## BT_1297, V-type ATP synthase subunit D, Bacteroides thetaiotaomicron

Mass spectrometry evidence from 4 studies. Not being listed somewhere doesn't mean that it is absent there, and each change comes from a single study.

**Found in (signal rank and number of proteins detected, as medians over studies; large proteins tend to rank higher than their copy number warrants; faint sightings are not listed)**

* cultured cells  #760 of 2000 (3 studies, 370 to 980)
* cultured cells (Bacteroides thetaiotaomicron with Agathobacter rectalis)  #780 of 2000 (1 study)

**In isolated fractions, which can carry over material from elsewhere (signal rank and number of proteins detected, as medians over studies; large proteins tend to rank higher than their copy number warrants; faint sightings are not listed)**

* cultured cells, membranes  #490 of 3200 (1 study)

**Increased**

* Bacteroides thetaiotaomicron VPI-5482 cultures in minimal medium | egg-white protein vs glucose as sole carbon source | 2× (n=3)
* Bacteroides thetaiotaomicron VPI-5482 cultures in minimal medium | mucin vs glucose as sole carbon source | 2.1× (n=3)
* Bacteroides thetaiotaomicron VPI-5482 cultures in minimal medium | yeast protein vs glucose as sole carbon source | 2.5× (n=3)